Title: obgE – GTPase ObgE/CgtA in Escherichia coli [P42641]

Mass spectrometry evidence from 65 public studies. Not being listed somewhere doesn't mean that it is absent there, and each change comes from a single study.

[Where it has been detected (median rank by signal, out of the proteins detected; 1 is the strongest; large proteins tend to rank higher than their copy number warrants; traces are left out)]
- cultured cells (Escherichia coli with Escherichia phage hildybeyeler); #350 of 2400 (1 study)
- cultured cells (Escherichia coli with Escherichia virus T7); #460 of 2700 (1 study)
- biofilm; #580 of 2100 (2 studies, 520 to 650)
- cultured cells; #650 of 1800 (52 studies, middle half 450 to 760)
- adhered cells; #570 of 1000 (1 study)
- cultured cells (Escherichia coli with Eggerthella lenta); #640 of 1300 (1 study)
- cultured cells (Escherichia coli with Piromyces finnis); #720 of 1600 (1 study)

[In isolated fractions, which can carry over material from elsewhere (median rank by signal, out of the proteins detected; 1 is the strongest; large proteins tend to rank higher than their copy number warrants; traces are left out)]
- cultured cells, 50S ribosomal particles; #48 of 860 (1 study)
- cultured cells, 50S ribosomal subunits; #53 of 560 (1 study)
- cultured cells, 40S particles; #110 of 1000 (1 study)
- cultured cells, 20S particles; #130 of 1100 (1 study)
- cultured cells, OOPS interphase; #130 of 1100 (1 study)
- cultured cells, 30S ribosomal particles; #160 of 1000 (1 study)
- cultured cells, ribosomes; #140 of 660 (1 study)
- cultured cells, membrane vesicles; #280 of 1500 (1 study)
- cultured cells, membrane vesicles, gradient fraction 10; #250 of 1100 (1 study)
- cultured cells, membrane vesicles, gradient fraction 8; #330 of 2000 (1 study)
- cultured cells, insoluble fraction; #280 of 1100 (1 study)
- cultured cells, membrane vesicles, gradient fraction 7; #380 of 2000 (1 study)
- cultured cells, membrane vesicles, gradient fraction 11; #390 of 1900 (1 study)
- cultured cells, membranes; #430 of 2000 (1 study)
- cultured cells, membrane vesicles, gradient fraction 6; #460 of 2000 (1 study)
- cultured cells, soluble high molecular weight fraction; #500 of 1800 (1 study)
- cultured cells, membrane vesicles, gradient fraction 5; #550 of 2000 (1 study)

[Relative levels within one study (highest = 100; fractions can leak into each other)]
- fractions of cultured cells: membrane vesicles, gradient fraction 8 100, membrane vesicles 95, membrane vesicles, gradient fraction 7 83, membrane vesicles, gradient fraction 10 78, down to membrane vesicles, gradient fraction 3 52

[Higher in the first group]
- editing-deficient IleRS vs wild-type IleRS, both with clpB deletion and norvaline added [Escherichia coli K-12 cells]: 1.6x (n=4)
- norvaline added vs no addition, editing-deficient IleRS with clpB deletion [Escherichia coli K-12 cells]: 1.5x (n=4)
- norvaline added vs no addition, editing-deficient IleRS [Escherichia coli K-12 cells]: 1.5x (n=4)
- periplasmic hGH production (DsbA signal peptide) vs empty vector [Escherichia coli W3110 Δrha cells carrying a rhamnose-inducible expression vector, grown in LB]: 2.6x (n=3)
- periplasmic hGH production (Hbp signal peptide) vs empty vector [Escherichia coli W3110 Δrha cells carrying a rhamnose-inducible expression vector, grown in LB]: 3.4x (n=3)
- periplasmic hGH production (OmpA signal peptide) vs empty vector [Escherichia coli W3110 Δrha cells carrying a rhamnose-inducible expression vector, grown in LB]: 2.2x (n=3)
- 90 min outgrowth vs stationary phase (0 min) [Escherichia coli K-12 cells growing in LB]: 2.6x (n=2)
- rpoB H526Y mutant vs wild type [Escherichia coli MG1655 cultures grown to mid-log phase]: 2.4x (n=3)
- nitroxoline-resistant mutant M10 vs wild type [Escherichia coli ATCC 25922 grown to early stationary phase in Mueller-Hinton broth]: 1.9x (n=4)
- tusA deletion vs wild type [Escherichia coli BW25113 cells grown anaerobically in LB with nitrate]: 1.9x (n=3)
- mnmA deletion vs wild type [Escherichia coli BW25113 cells grown anaerobically in LB with nitrate]: 2.4x (n=3)
- corramycin (0.125x MIC) vs DMSO [Escherichia coli ATCC 25922 cells grown in LB to early stationary phase]: 2x (n=4)
- Resc4 expression vs natural metC expression [soluble fraction of E. coli delta metC cells grown in minimal medium to stationary phase]: 1.6x (n=3)
- 0.05 mM IPTG vs no IPTG, phaB plasmid [engineered E. coli strain MX203 cultures]: 1.8x (n=3)

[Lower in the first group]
- 40S particles vs 50S particles, both in rneΔMTS strain [40S particles from sucrose gradients of Escherichia coli K-12 cells vs 50S ribosomal particles from sucrose gradients of Escherichia coli K-12 cells]: 8.2x (n=4)
- exponential phase vs lag phase [Escherichia coli K-12 DH5α cells grown in M9LB medium]: 1.6x (n=3)
- hfq deletion vs wild type [Escherichia coli K-12 MG1655 cells grown in Gutnick minimal medium and nitrogen-starved for 24 h]: 1.3x (n=3)
- lon E240K suppressor vs rnpA49 parent, both at 30 C [Escherichia coli K-12 MG1655 cultures]: 1.8x (n=2)
- lon E240K suppressor vs rnpA49 parent, both at 40 C [Escherichia coli K-12 MG1655 cultures]: 2.6x (n=2)
- 5x rnpA49 amplification vs rnpA49 parent, both at 40 C [Escherichia coli K-12 MG1655 cultures]: 1.6x (n=2)

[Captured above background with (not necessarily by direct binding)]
- RpoC-3xFLAG pull-down vs no-FLAG control pull-down [anti-FLAG pull-downs from formaldehyde-crosslinked Escherichia coli MG1655 cultures]: 2.1x (n=3)